## Gallus gallus DENND5B, DENN domain containing 5B

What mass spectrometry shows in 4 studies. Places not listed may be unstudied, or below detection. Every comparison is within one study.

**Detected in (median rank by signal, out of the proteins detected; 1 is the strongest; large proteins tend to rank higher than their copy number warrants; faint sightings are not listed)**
- midbrain | rank 850 of 5800 (1 study)
- liver | rank 1700 of 5300 (1 study)
- bursa of Fabricius (Gallus gallus with Reticuloendotheliosis virus) | rank 3400 of 5600 (1 study)
- DT40 cells | rank 3900 of 6100 (1 study)